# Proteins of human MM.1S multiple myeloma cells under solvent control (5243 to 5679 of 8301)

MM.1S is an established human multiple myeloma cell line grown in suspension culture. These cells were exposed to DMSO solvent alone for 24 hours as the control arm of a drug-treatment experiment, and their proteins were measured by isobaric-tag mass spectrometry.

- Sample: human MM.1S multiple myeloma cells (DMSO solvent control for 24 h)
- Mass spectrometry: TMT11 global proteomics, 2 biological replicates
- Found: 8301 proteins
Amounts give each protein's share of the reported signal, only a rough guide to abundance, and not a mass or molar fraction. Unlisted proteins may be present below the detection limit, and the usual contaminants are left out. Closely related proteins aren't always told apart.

- Sorting nexin-19 (SNX19)  32 ppm
- Myotubularin-related protein 9 (MTMR9)  32 ppm
- MRG/MORF4L-binding protein (MRGBP)  32 ppm
- WD repeat-containing protein 54 (WDR54)  32 ppm
- Rotatin (RTTN)  32 ppm
- Guanine nucleotide-binding protein G(I)/G(S)/G(O) subunit gamma-7 (GNG7)  32 ppm
- Alpha-tocopherol transfer protein-like (TTPAL)  32 ppm
- High affinity cationic amino acid transporter 1 (SLC7A1)  32 ppm
- LYR motif-containing protein 4 (LYRM4)  32 ppm
- SNF-related serine/threonine-protein kinase (SNRK)  32 ppm
- Transmembrane protein 192 (TMEM192)  32 ppm
- Poly(A) polymerase gamma (PAPOLG)  32 ppm
- Protein preY, mitochondrial (PYURF)  32 ppm
- Ankyrin repeat domain-containing protein SOWAHC (SOWAHC)  32 ppm
- Cytochrome c oxidase assembly protein COX20, mitochondrial (COX20)  32 ppm
- Centrosomal protein of 120 kDa (CEP120)  32 ppm
- Inhibitor of growth protein 1 (ING1)  32 ppm
- CD63 antigen (CD63)  32 ppm
- Thiosulfate sulfurtransferase/rhodanese-like domain-containing protein 2 (TSTD2)  32 ppm
- Bcl-2-like protein 11 (BCL2L11)  31 ppm
- Protein FAM76A (FAM76A)  31 ppm
- Inhibitor of nuclear factor kappa-B kinase subunit epsilon (IKBKE)  31 ppm
- Cytoskeleton-associated protein 2-like (CKAP2L)  31 ppm
- Trimethylguanosine synthase (TGS1)  31 ppm
- Cathepsin Z (CTSZ)  31 ppm
- Uncharacterized protein C1orf122 (C1orf122)  31 ppm
- THAP domain-containing protein 11 (THAP11)  31 ppm
- rRNA-processing protein UTP23 homolog (UTP23)  31 ppm
- Syntaxin-binding protein 6 (STXBP6)  31 ppm
- Protein transport protein Sec61 subunit beta (SEC61B)  31 ppm
- Diacylglycerol kinase epsilon (DGKE)  31 ppm
- NADH dehydrogenase [ubiquinone] 1 beta subcomplex subunit 7 (NDUFB7)  31 ppm
- Methionyl-tRNA formyltransferase, mitochondrial (MTFMT)  31 ppm
- Retrotransposon-derived protein PEG10 (PEG10)  31 ppm
- PWWP domain-containing protein 2A (PWWP2A)  31 ppm
- tRNA N6-adenosine threonylcarbamoyltransferase, mitochondrial (OSGEPL1)  31 ppm
- Gigaxonin (GAN)  31 ppm
- Solute carrier family 25 member 16 (SLC25A16)  31 ppm
- Melanoma-associated antigen D1 (MAGED1)  31 ppm
- Chromatin accessibility complex protein 1 (CHRAC1)  31 ppm
- UbiA prenyltransferase domain-containing protein 1 (UBIAD1)  31 ppm
- Zinc finger MIZ domain-containing protein 2 (ZMIZ2)  31 ppm
- Transcription factor Sp3 (SP3)  31 ppm
- Small ribosomal subunit protein bS1m (MRPS28)  31 ppm
- Pleckstrin homology domain-containing family A member 3 (PLEKHA3)  31 ppm
- Protein Hook homolog 2 (HOOK2)  31 ppm
- Prenylcysteine oxidase 1-like (PCYOX1L)  31 ppm
- Unconventional myosin-Vc (MYO5C)  31 ppm
- UPF0449 protein C19orf25 (C19orf25)  31 ppm
- Small VCP/p97-interacting protein (SVIP)  31 ppm
- Lysocardiolipin acyltransferase 1 (LCLAT1)  31 ppm
- Inactive histone-lysine N-methyltransferase 2E (KMT2E)  31 ppm
- Protein numb homolog (NUMB)  31 ppm
- Zinc finger protein 460 (ZNF460)  31 ppm
- Vesicle-trafficking protein SEC22a (SEC22A)  31 ppm
- Syntaxin-binding protein 5 (STXBP5)  31 ppm
- AMP deaminase 1 (AMPD1)  31 ppm
- Carboxyl-terminal PDZ ligand of neuronal nitric oxide synthase protein (NOS1AP)  31 ppm
- GATOR1 complex protein DEPDC5 (DEPDC5)  31 ppm
- Centromere protein U (CENPU)  31 ppm
- Peptidyl-prolyl cis-trans isomerase FKBP1A (FKBP1A)  31 ppm
- CD109 antigen (CD109)  31 ppm
- Max-binding protein MNT (MNT)  31 ppm
- CMP-N-acetylneuraminate-beta-galactosamide-alpha-2,3-sialyltransferase 1 (ST3GAL1)  31 ppm
- Peroxisomal ATPase PEX6 (PEX6)  31 ppm
- Signal-transducing adaptor protein 1 (STAP1)  31 ppm
- Striatin-3 (STRN3)  31 ppm
- Serine hydrolase BPHL (BPHL)  31 ppm
- Dystrobrevin alpha (DTNA)  31 ppm
- 5-phosphohydroxy-L-lysine phospho-lyase (PHYKPL)  31 ppm
- Reticulon-1 (RTN1)  31 ppm
- Integrator complex assembly factor WDR73 (WDR73)  31 ppm
- Methylsterol monooxygenase 1 (MSMO1)  31 ppm
- Phosphatidylcholine transfer protein (PCTP)  31 ppm
- COMM domain-containing protein 5 (COMMD5)  31 ppm
- Transmembrane and coiled-coil domain protein 3 (TMCC3)  31 ppm
- Alpha-actinin-1 (ACTN1)  31 ppm
- Spermatogenesis-defective protein 39 homolog (VIPAS39)  31 ppm
- Biogenesis of lysosome-related organelles complex 1 subunit 3 (BLOC1S3)  31 ppm
- Ribonuclease P protein subunit p29 (POP4)  31 ppm
- Interferon-related developmental regulator 2 (IFRD2)  31 ppm
- Decreased expression in renal and prostate cancer protein (DERPC)  30 ppm
- Endothelial cell-selective adhesion molecule (ESAM)  30 ppm
- Growth hormone-inducible transmembrane protein (GHITM)  30 ppm
- Bis(5'-adenosyl)-triphosphatase ENPP4 (ENPP4)  30 ppm
- E3 ubiquitin-protein ligase TRIM11 (TRIM11)  30 ppm
- Leucine-rich repeat and calponin homology domain-containing protein 1 (LRCH1)  30 ppm
- Protein GPR107 (GPR107)  30 ppm
- B-cell CLL/lymphoma 9 protein (BCL9)  30 ppm
- Kinesin-like protein KIF18A (KIF18A)  30 ppm
- Serine hydrolase RBBP9 (RBBP9)  30 ppm
- Mitochondrial fission regulator 1-like (MTFR1L)  30 ppm
- Oxysterol-binding protein-related protein 7 (OSBPL7)  30 ppm
- Mitotic-spindle organizing protein 2B (MZT2B)  30 ppm
- Integrin alpha-V (ITGAV)  30 ppm
- Transcription termination factor 4, mitochondrial (MTERF4)  30 ppm
- Electrogenic aspartate/glutamate antiporter SLC25A13, mitochondrial (SLC25A13)  30 ppm
- V-type proton ATPase 116 kDa subunit a 2 (ATP6V0A2)  30 ppm
- Mitochondrial inner membrane m-AAA protease component paraplegin (SPG7)  30 ppm
- Lymphoid enhancer-binding factor 1 (LEF1)  30 ppm
- G1/S-specific cyclin-D2 (CCND2)  30 ppm
- Biogenesis of lysosome-related organelles complex 1 subunit 5 (BLOC1S5)  30 ppm
- Microtubule-associated tumor suppressor 1 (MTUS1)  30 ppm
- Protein ARK2N (ARK2N)  30 ppm
- Lysine-specific demethylase 2B (KDM2B)  30 ppm
- Ubiquitin-conjugating enzyme E2 A (UBE2A)  30 ppm
- Profilin-2 (PFN2)  30 ppm
- Gamma-interferon-inducible lysosomal thiol reductase (IFI30)  30 ppm
- Serine/threonine-protein kinase haspin (HASPIN)  30 ppm
- Prenylated Rab acceptor protein 1 (RABAC1)  30 ppm
- Mth938 domain-containing protein (AAMDC)  30 ppm
- F-box/LRR-repeat protein 18 (FBXL18)  30 ppm
- CUE domain-containing protein 2 (CUEDC2)  30 ppm
- Ribosome assembly protein METTL17, mitochondrial (METTL17)  30 ppm
- Cytochrome c oxidase assembly factor 3 homolog, mitochondrial (COA3)  30 ppm
- 3'-5' RNA nuclease TATDN2 (TATDN2)  30 ppm
- Zinc finger protein 64 (ZFP64)  30 ppm
- Zinc finger protein 407 (ZNF407)  30 ppm
- P2X purinoceptor 7 (P2RX7)  30 ppm
- MICOS complex subunit MIC10 (MICOS10)  30 ppm
- Engulfment and cell motility protein 2 (ELMO2)  30 ppm
- GDP-Man:Man(3)GlcNAc(2)-PP-Dol alpha-1,2-mannosyltransferase (ALG11)  30 ppm
- Inositol hexakisphosphate and diphosphoinositol-pentakisphosphate kinase 1 (PPIP5K1)  30 ppm
- Coiled-coil domain-containing protein 71L (CCDC71L)  30 ppm
- Zinc finger CCCH domain-containing protein 8 (ZC3H8)  30 ppm
- Ubiquitin-conjugating enzyme E2 D4 (UBE2D4)  30 ppm
- Fidgetin-like protein 1 (FIGNL1)  30 ppm
- Actin-related protein 5 (ACTR5)  30 ppm
- MICOS complex subunit MIC26 (APOO)  30 ppm
- Dual specificity protein kinase CLK3 (CLK3)  30 ppm
- Mixed lineage kinase domain-like protein (MLKL)  30 ppm
- TBC1 domain family member 10A (TBC1D10A)  30 ppm
- NADPH-dependent 3-demethoxyubiquinone 3-hydroxylase, mitochondrial (COQ7)  30 ppm
- Guanine nucleotide exchange factor VAV3 (VAV3)  30 ppm
- KN motif and ankyrin repeat domain-containing protein 2 (KANK2)  30 ppm
- SUZ RNA-binding domain-containing (SZRD1)  30 ppm
- Zinc finger CCHC domain-containing protein 17 (ZCCHC17)  30 ppm
- Gem-associated protein 2 (GEMIN2)  30 ppm
- Male-specific lethal 1 homolog (MSL1)  30 ppm
- Putative hydroxypyruvate isomerase (HYI)  30 ppm
- Protein O-glucosyltransferase 3 (POGLUT3)  30 ppm
- Methylmalonic aciduria type A protein, mitochondrial (MMAA)  30 ppm
- Lipoyl synthase, mitochondrial (LIAS)  30 ppm
- Carbamoyl-phosphate synthase [ammonia], mitochondrial (CPS1)  29 ppm
- Zinc finger and BTB domain-containing protein 7A (ZBTB7A)  29 ppm
- Methylosome protein WDR77 (WDR77)  29 ppm
- Protein C-ets-1 (ETS1)  29 ppm
- Hyccin 2 (HYCC2)  29 ppm
- Putative peptidyl-tRNA hydrolase PTRHD1 (PTRHD1)  29 ppm
- Rho GTPase-activating protein 6 (ARHGAP6)  29 ppm
- DNA replication complex GINS protein SLD5 (GINS4)  29 ppm
- Ribonuclease H1 (RNASEH1)  29 ppm
- FHF complex subunit HOOK-interacting protein 1B (FHIP1B)  29 ppm
- tRNA-splicing endonuclease subunit Sen2 (TSEN2)  29 ppm
- Mitochondrial assembly of ribosomal large subunit protein 1 (MALSU1)  29 ppm
- Transport and Golgi organization protein 6 homolog (TANGO6)  29 ppm
- ATP-dependent RNA helicase DDX19B (DDX19B)  29 ppm
- Gamma-aminobutyric acid receptor-associated protein (GABARAP/GABARAPL1)  29 ppm
- Inactive phospholipase C-like protein 1 (PLCL1)  29 ppm
- NADH dehydrogenase [ubiquinone] 1 beta subcomplex subunit 11, mitochondrial (NDUFB11)  29 ppm
- Serine/threonine-protein kinase TAO2 (TAOK2)  29 ppm
- Lambda-crystallin homolog (CRYL1)  29 ppm
- TSC22 domain family protein 3 (TSC22D3)  29 ppm
- Ceramide-1-phosphate transfer protein (CPTP)  29 ppm
- Latexin (LXN)  29 ppm
- Centrosomal protein of 83 kDa (CEP83)  29 ppm
- F-box/SPRY domain-containing protein 1 (FBXO45)  29 ppm
- Protein HEXIM2 (HEXIM2)  29 ppm
- Soluble lamin-associated protein of 75 kDa (FAM169A)  29 ppm
- Queuosine 5'-phosphate N-glycosylase/hydrolase (QNG1)  29 ppm
- N-lysine methyltransferase SETD6 (SETD6)  29 ppm
- Run domain Beclin-1-interacting and cysteine-rich domain-containing protein (RUBCN)  29 ppm
- Mediator of RNA polymerase II transcription subunit 27 (MED27)  29 ppm
- Coiled-coil domain-containing protein R3HCC1L (R3HCC1L)  29 ppm
- Cofilin-2 (CFL2)  29 ppm
- Bromodomain-containing protein 9 (BRD9)  29 ppm
- MBT domain-containing protein 1 (MBTD1)  29 ppm
- Sideroflexin-5 (SFXN5)  29 ppm
- GrpE protein homolog 2, mitochondrial (GRPEL2)  29 ppm
- Methyltransferase HEMK2 (HEMK2)  29 ppm
- tRNA (adenine(58)-N(1))-methyltransferase catalytic subunit TRMT61A (TRMT61A)  29 ppm
- Probable ribosome biogenesis protein RLP24 (RSL24D1)  29 ppm
- LYR motif-containing protein 2 (LYRM2)  29 ppm
- OTU domain-containing protein 5 (OTUD5)  29 ppm
- AN1-type zinc finger protein 1 (ZFAND1)  29 ppm
- TAF5-like RNA polymerase II p300/CBP-associated factor-associated factor 65 kDa subunit 5L (TAF5L)  29 ppm
- Excitatory amino acid transporter 1 (SLC1A3)  29 ppm
- Mitogen-activated protein kinase kinase kinase 5 (MAP3K5)  29 ppm
- WD and tetratricopeptide repeats protein 1 (WDTC1)  29 ppm
- Ran-binding protein 6 (RANBP6)  29 ppm
- Breast cancer metastasis-suppressor 1-like protein (BRMS1L)  29 ppm
- Coiled-coil domain-containing protein 137 (CCDC137)  29 ppm
- Protein unc-93 homolog B1 (UNC93B1)  29 ppm
- Glycogen synthase kinase-3 alpha (GSK3A)  29 ppm
- CD276 antigen (CD276)  29 ppm
- Transmembrane protein 168 (TMEM168)  29 ppm
- Large ribosomal subunit protein bL33m (MRPL33)  29 ppm
- Mediator of RNA polymerase II transcription subunit 7 (MED7)  29 ppm
- Zinc finger protein 652 (ZNF652)  29 ppm
- Metal transporter CNNM3 (CNNM3)  28 ppm
- Zinc finger and BTB domain-containing protein 14 (ZBTB14)  28 ppm
- High affinity 3',5'-cyclic-AMP phosphodiesterase 7A (PDE7A)  28 ppm
- Ribokinase (RBKS)  28 ppm
- Ubiquitin-conjugating enzyme E2 E1 (UBE2E1)  28 ppm
- Zinc finger CCCH domain-containing protein 6 (ZC3H6)  28 ppm
- Arf-GAP with GTPase, ANK repeat and PH domain-containing protein 3 (AGAP3)  28 ppm
- Spindle assembly abnormal protein 6 homolog (SASS6)  28 ppm
- WD repeat-containing protein 89 (WDR89)  28 ppm
- Alpha-catulin (CTNNAL1)  28 ppm
- Glutaminyl-peptide cyclotransferase-like protein (QPCTL)  28 ppm
- Ubiquitin carboxyl-terminal hydrolase 33 (USP33)  28 ppm
- Formin-like protein 2 (FMNL2)  28 ppm
- Calpain-15 (CAPN15)  28 ppm
- NmrA-like family domain-containing protein 1 (NMRAL1)  28 ppm
- E3 ubiquitin-protein ligase makorin-1 (MKRN1)  28 ppm
- StAR-related lipid transfer protein 3 (STARD3)  28 ppm
- RecQ-mediated genome instability protein 2 (RMI2)  28 ppm
- tRNA (guanine(10)-N(2))-methyltransferase TRMT11 (TRMT11)  28 ppm
- ZZ-type zinc finger-containing protein 3 (ZZZ3)  28 ppm
- Beta-1,4-galactosyltransferase 1 (B4GALT1)  28 ppm
- Disintegrin and metalloproteinase domain-containing protein 15 (ADAM15)  28 ppm
- TRAF-type zinc finger domain-containing protein 1 (TRAFD1)  28 ppm
- Vitamin D3 receptor (VDR)  28 ppm
- PDZ domain-containing protein 8 (PDZD8)  28 ppm
- A-kinase anchor protein 10, mitochondrial (AKAP10)  28 ppm
- Serpin B9 (SERPINB9)  28 ppm
- Holliday junction recognition protein (HJURP)  28 ppm
- Bcl2-associated agonist of cell death (BAD)  28 ppm
- Mitochondrial fission 1 protein (FIS1)  28 ppm
- Leydig cell tumor 10 kDa protein homolog (C19orf53)  28 ppm
- Polyhomeotic-like protein 2 (PHC2)  28 ppm
- Biogenesis of lysosome-related organelles complex 1 subunit 4 (BLOC1S4)  28 ppm
- Tubulin polymerization-promoting protein (TPPP)  28 ppm
- Chloride channel CLIC-like protein 1 (CLCC1)  28 ppm
- BTB/POZ domain-containing protein KCTD3 (KCTD3)  28 ppm
- HAUS augmin-like complex subunit 2 (HAUS2)  28 ppm
- Ubiquitin-conjugating enzyme E2 R1 (CDC34)  28 ppm
- E3 ubiquitin-protein ligase NEDD4-like (NEDD4L)  28 ppm
- Cyclin-C (CCNC)  28 ppm
- NADH-ubiquinone oxidoreductase chain 4 (MT-ND4)  28 ppm
- Renin receptor (ATP6AP2)  28 ppm
- Receptor-interacting serine/threonine-protein kinase 2 (RIPK2)  28 ppm
- Exonuclease 3'-5' domain-containing protein 2 (EXD2)  28 ppm
- Delta(24)-sterol reductase (DHCR24)  28 ppm
- CDGSH iron-sulfur domain-containing protein 3, mitochondrial (CISD3)  28 ppm
- COX assembly mitochondrial protein 2 homolog (CMC2)  28 ppm
- Kelch-like protein 11 (KLHL11)  28 ppm
- Beta-1,4-galactosyltransferase 3 (B4GALT3)  28 ppm
- mRNA-decapping enzyme 1B (DCP1B)  28 ppm
- Segment polarity protein dishevelled homolog DVL-3 (DVL3)  28 ppm
- tRNA-uridine aminocarboxypropyltransferase 2 (DTWD2)  28 ppm
- Caveolin-1 (CAV1)  28 ppm
- Non-histone chromosomal protein HMG-14 (HMGN1)  28 ppm
- Cyclic GMP-AMP phosphodiesterase SMPDL3A (SMPDL3A)  28 ppm
- 40-kDa huntingtin-associated protein (F8A1)  28 ppm
- Mediator of RNA polymerase II transcription subunit 28 (MED28)  28 ppm
- Rho GTPase-activating protein 31 (ARHGAP31)  28 ppm
- Huntingtin-interacting protein 1 (HIP1)  28 ppm
- BLOC-1-related complex subunit 7 (BORCS7)  28 ppm
- Uncharacterized protein KIAA0930 (KIAA0930)  28 ppm
- Sulfite oxidase, mitochondrial (SUOX)  28 ppm
- Leucine-rich repeat-containing protein 14B (LRRC14B)  28 ppm
- Actin-binding LIM protein 1 (ABLIM1)  28 ppm
- ADP-ribosylation factor-like protein 6 (ARL6)  28 ppm
- Serine/threonine-protein kinase PAK 4 (PAK4)  28 ppm
- E3 ubiquitin-protein ligase Praja-2 (PJA2)  28 ppm
- Cytoplasmic tRNA 2-thiolation protein 1 (CTU1)  28 ppm
- Zinc finger FYVE domain-containing protein 1 (ZFYVE1)  28 ppm
- Calcium uptake protein 2, mitochondrial (MICU2)  28 ppm
- Ligand-dependent nuclear receptor-interacting factor 1 (LRIF1)  28 ppm
- Transcriptional regulator Kaiso (ZBTB33)  27 ppm
- 2-amino-3-ketobutyrate coenzyme A ligase, mitochondrial (GCAT)  27 ppm
- Protein zyg-11 homolog B (ZYG11B)  27 ppm
- F-box only protein 30 (FBXO30)  27 ppm
- E3 ubiquitin-protein ligase Topors (TOPORS)  27 ppm
- AP-1 complex subunit sigma-3 (AP1S3)  27 ppm
- Metalloendopeptidase OMA1, mitochondrial (OMA1)  27 ppm
- AT-rich interactive domain-containing protein 5B (ARID5B)  27 ppm
- CD320 antigen (CD320)  27 ppm
- Dedicator of cytokinesis protein 5 (DOCK5)  27 ppm
- Retinitis pigmentosa 9 protein (RP9)  27 ppm
- UDP-N-acetylglucosamine transferase subunit ALG13 (ALG13)  27 ppm
- Biotinidase (BTD)  27 ppm
- TOX high mobility group box family member 2 (TOX2)  27 ppm
- Epimerase family protein SDR39U1 (SDR39U1)  27 ppm
- Vacuolar protein sorting-associated protein 54 (VPS54)  27 ppm
- Protein PRR14L (PRR14L)  27 ppm
- Docking protein 1 (DOK1)  27 ppm
- E3 ubiquitin-protein ligase Mdm2 (MDM2)  27 ppm
- NACHT, LRR and PYD domains-containing protein 7 (NLRP7)  27 ppm
- Mitochondrial adenyl nucleotide antiporter SLC25A25 (SLC25A25)  27 ppm
- Spindlin interactor and repressor of chromatin-binding protein (SPINDOC)  27 ppm
- Ubiquinone biosynthesis O-methyltransferase, mitochondrial (COQ3)  27 ppm
- Alpha-ketoglutarate-dependent dioxygenase alkB homolog 4 (ALKBH4)  27 ppm
- Solute carrier family 12 member 9 (SLC12A9)  27 ppm
- rRNA-processing protein FCF1 homolog (FCF1)  27 ppm
- Neprilysin (MME)  27 ppm
- Protein lin-52 homolog (LIN52)  27 ppm
- ER membrane protein complex subunit 4 (EMC4)  27 ppm
- Transcription regulator protein BACH2 (BACH2)  27 ppm
- Synaptojanin-2-binding protein (SYNJ2BP)  27 ppm
- RNA guanine-N7 methyltransferase activating subunit (RAMAC)  27 ppm
- Ribonuclease P protein subunit p14 (RPP14)  27 ppm
- Embigin (EMB)  27 ppm
- Exonuclease 1 (EXO1)  27 ppm
- Serine/threonine-protein kinase pim-2 (PIM2)  27 ppm
- DET1- and DDB1-associated protein 1 (DDA1)  27 ppm
- Protein lin-37 homolog (LIN37)  27 ppm
- MSL complex subunit 3 (MSL3)  27 ppm
- ARL14 effector protein (ARL14EP)  27 ppm
- Mapk-regulated corepressor-interacting protein 1 (MCRIP1)  27 ppm
- F-box/LRR-repeat protein 8 (FBXL8)  27 ppm
- SOSS complex subunit B1 (NABP2)  27 ppm
- RNA-binding motif, single-stranded-interacting protein 1 (RBMS1)  27 ppm
- Ras-related protein Rap-2a (RAP2A)  27 ppm
- Transcription initiation factor TFIID subunit 10 (TAF10)  27 ppm
- NTF2-related export protein 1 (NXT1)  27 ppm
- RecQ-mediated genome instability protein 1 (RMI1)  27 ppm
- Sorting nexin-20 (SNX20)  27 ppm
- Vasculin (GPBP1)  27 ppm
- Biogenesis of lysosome-related organelles complex 1 subunit 2 (BLOC1S2)  27 ppm
- Esterase OVCA2 (OVCA2)  27 ppm
- Protein TMED8 (TMED8)  27 ppm
- Ubiquitin carboxyl-terminal hydrolase 42 (USP42)  27 ppm
- Ankyrin repeat domain-containing protein 54 (ANKRD54)  27 ppm
- U5 small nuclear ribonucleoprotein TSSC4 (TSSC4)  27 ppm
- Bargin (BARGIN)  27 ppm
- Nectin-1 (NECTIN1)  27 ppm
- ER membrane protein complex subunit 5 (MMGT1)  27 ppm
- Stearoyl-CoA desaturase (SCD)  27 ppm
- Active regulator of SIRT1 (RPS19BP1)  26 ppm
- U6 snRNA (guanine-N(2))-methyltransferase THUMPD2 (THUMPD2)  26 ppm
- Protein HEXIM1 (HEXIM1)  26 ppm
- General transcription factor IIH subunit 2-like protein (GTF2H2C/GTF2H2)  26 ppm
- ATP synthase F(0) complex subunit j, mitochondrial (ATP5MJ)  26 ppm
- Small ribosomal subunit protein bS6m (MRPS6)  26 ppm
- Death domain-containing protein CRADD (CRADD)  26 ppm
- Catenin beta-1 (CTNNB1)  26 ppm
- DNA repair-scaffolding protein (SPIDR)  26 ppm
- ER membrane protein complex subunit 10 (EMC10)  26 ppm
- SWI/SNF-related matrix-associated actin-dependent regulator of chromatin subfamily E member 1-related (HMG20B)  26 ppm
- Stomatin (STOM)  26 ppm
- DENN domain-containing protein 2C (DENND2C)  26 ppm
- Forkhead box protein P1 (FOXP1)  26 ppm
- Iron-sulfur cluster co-chaperone protein HscB (HSCB)  26 ppm
- CREB-regulated transcription coactivator 1 (CRTC1)  26 ppm
- tRNA pseudouridine synthase Pus10 (PUS10)  26 ppm
- Low-density lipoprotein receptor-related protein 8 (LRP8)  26 ppm
- Trimethyllysine dioxygenase, mitochondrial (TMLHE)  26 ppm
- Syntaxin-10 (STX10)  26 ppm
- Tyrosine-protein phosphatase non-receptor type substrate 1 (SIRPA)  26 ppm
- Upstream stimulatory factor 1 (USF1)  26 ppm
- Glycerol-3-phosphate dehydrogenase, mitochondrial (GPD2)  26 ppm
- Peptidyl-tRNA hydrolase (PTRH1)  26 ppm
- TIMELESS-interacting protein (TIPIN)  26 ppm
- Secretory carrier-associated membrane protein 4 (SCAMP4)  26 ppm
- Mitochondrial import inner membrane translocase subunit Tim29 (TIMM29)  26 ppm
- AT-rich interactive domain-containing protein 4A (ARID4A)  26 ppm
- Telomerase Cajal body protein 1 (WRAP53)  26 ppm
- Transcription factor IIIB 90 kDa subunit (BRF1)  26 ppm
- CLK4-associating serine/arginine rich protein (CLASRP)  26 ppm
- Deoxyguanosine kinase, mitochondrial (DGUOK)  26 ppm
- Cerebellar degeneration-related protein 2 (CDR2)  26 ppm
- H/ACA ribonucleoprotein complex non-core subunit NAF1 (NAF1)  26 ppm
- Solute carrier family 53 member 1 (XPR1)  26 ppm
- Plastin-1 (PLS1)  26 ppm
- Ubiquinone biosynthesis monooxygenase COQ6, mitochondrial (COQ6)  26 ppm
- Bone marrow stromal antigen 2 (BST2)  26 ppm
- GATOR1 complex protein NPRL2 (NPRL2)  26 ppm
- Zinc finger protein 346 (ZNF346)  26 ppm
- NADH dehydrogenase [ubiquinone] 1 beta subcomplex subunit 1 (NDUFB1)  26 ppm
- Cytochrome b5 type B (CYB5B)  26 ppm
- Ubiquitin carboxyl-terminal hydrolase 20 (USP20)  26 ppm
- Protein max (MAX)  25 ppm
- Receptor expression-enhancing protein 4 (REEP4)  25 ppm
- Large ribosomal subunit protein mL55 (MRPL55)  25 ppm
- Maspardin (SPG21)  25 ppm
- AP-1 complex subunit sigma-2 (AP1S2)  25 ppm
- Pre-rRNA-processing protein TSR2 homolog (TSR2)  25 ppm
- Polycomb group RING finger protein 6 (PCGF6)  25 ppm
- tRNA (uracil-5-)-methyltransferase homolog B (TRMT2B)  25 ppm
- Mitochondrial carrier homolog 1 (MTCH1)  25 ppm
- DNA-binding protein RFXANK (RFXANK)  25 ppm
- BTB/POZ domain-containing protein 1 (BTBD1)  25 ppm
- Thiamine-triphosphatase (THTPA)  25 ppm
- Galectin-8 (LGALS8)  25 ppm
- Rap1 GTPase-activating protein 2 (RAP1GAP2)  25 ppm
- Sulfiredoxin-1 (SRXN1)  25 ppm
- Glutathione S-transferase 3, mitochondrial (MGST3)  25 ppm
- Sentrin-specific protease 5 (SENP5)  25 ppm
- Protein Wnt-10a (WNT10A)  25 ppm
- Protein phosphatase 1D (PPM1D)  25 ppm
- BCL2/adenovirus E1B 19 kDa protein-interacting protein 2 (BNIP2)  25 ppm
- Extracellular sulfatase Sulf-1 (SULF1)  25 ppm
- RAC-gamma serine/threonine-protein kinase (AKT3)  25 ppm
- Thymidine kinase 2, mitochondrial (TK2)  25 ppm
- Tropomodulin-1 (TMOD1)  25 ppm
- Cx9C motif-containing protein 4 (CMC4)  25 ppm
- Centromere protein I (CENPI)  25 ppm
- Ceramide synthase 2 (CERS2)  25 ppm
- Glutaminyl-peptide cyclotransferase (QPCT)  25 ppm
- Synaptotagmin-1 (SYT1/SYT2)  25 ppm
- Dynein light chain 2, cytoplasmic (DYNLL2)  25 ppm
- Reduced folate transporter (SLC19A1)  25 ppm
- PRELI domain-containing protein 1, mitochondrial (PRELID1)  25 ppm
- Asparagine synthetase domain-containing protein 1 (ASNSD1)  25 ppm
- Inositol polyphosphate 5-phosphatase OCRL (OCRL)  25 ppm
- Small ribosomal subunit protein mS33 (MRPS33)  25 ppm
- Serine/threonine-protein kinase 25 (STK25)  25 ppm
- Proteasome assembly chaperone 4 (PSMG4)  25 ppm
- Serologically defined colon cancer antigen 8 (SDCCAG8)  25 ppm
- Centrin-3 (CETN3)  25 ppm
- Major prion protein (PRNP)  25 ppm
- Succinate dehydrogenase assembly factor 3, mitochondrial (SDHAF3)  25 ppm
- Butyrophilin subfamily 3 member A1 (BTN3A1)  25 ppm
- Activating molecule in BECN1-regulated autophagy protein 1 (AMBRA1)  25 ppm
- Tubulin beta-2B chain (TUBB2B)  25 ppm
- RUN and FYVE domain-containing protein 2 (RUFY2)  25 ppm
- Glycosaminoglycan xylosylkinase (FAM20B)  25 ppm
- Syntenin-1 (SDCBP)  25 ppm
- Ras-related protein Rab-23 (RAB23)  25 ppm
- Choline/ethanolamine kinase (CHKB)  25 ppm
- Glucocorticoid modulatory element-binding protein 2 (GMEB2)  25 ppm
- Acyl-coenzyme A synthetase ACSM3, mitochondrial (ACSM3)  25 ppm
- Sentrin-specific protease 2 (SENP2)  25 ppm
- Myb-related protein B (MYBL2)  25 ppm
- E3 ubiquitin-protein ligase SH3RF1 (SH3RF1)  25 ppm
- Neuroplastin (NPTN)  25 ppm
- KxDL motif-containing protein 1 (KXD1)  25 ppm
- Ubiquinol-cytochrome c reductase complex assembly factor 6 (UQCC6)  25 ppm
- Divergent protein kinase domain 1A (DIPK1A)  24 ppm
- Trafficking protein particle complex subunit 1 (TRAPPC1)  24 ppm
- Sorting nexin-11 (SNX11)  24 ppm
- Coiled-coil domain-containing protein 117 (CCDC117)  24 ppm
- Lysosome-associated membrane glycoprotein 5 (LAMP5)  24 ppm
- Large ribosomal subunit protein uL18m (MRPL18)  24 ppm
- Protein FAM204A (FAM204A)  24 ppm